## Vitis vinifera VIT_01s0011g01160, Haloacid dehalogenase-like hydrolase domain-containing protein 3 [D7T9Q7]

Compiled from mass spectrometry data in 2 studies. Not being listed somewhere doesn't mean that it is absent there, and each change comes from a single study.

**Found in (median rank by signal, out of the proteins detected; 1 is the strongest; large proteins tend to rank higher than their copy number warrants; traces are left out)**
- leaf petiole (Vitis vinifera with Grapevine red blotch virus); no. 1700 of 4000 (1 study)
- leaf petiole; no. 1900 of 3900 (1 study)

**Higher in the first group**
- veraison vs pre-veraison, in berry mesocarp of Niagara Rosada grapevine: 1.9x (n=3)
- post-veraison vs pre-veraison, in berry mesocarp of Niagara Rosada grapevine: 5.5x (n=3)
- post-veraison vs veraison, in berry mesocarp of Niagara Rosada grapevine: 2.9x (n=3)